== Mesocricetus auratus Nup210, Nuclear pore membrane glycoprotein 210 ==

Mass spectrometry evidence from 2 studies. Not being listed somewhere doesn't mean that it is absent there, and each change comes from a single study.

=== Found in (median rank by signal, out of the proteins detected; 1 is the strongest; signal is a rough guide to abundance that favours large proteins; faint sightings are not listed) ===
  BHK-21 cells	#2900 of 7000 (1 study)
  inferior colliculus	#3400 of 5000 (1 study)

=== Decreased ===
  hamster BHK-21 fibroblast cells | 4 °C cold exposure vs 37 °C | 1.4× (n=4)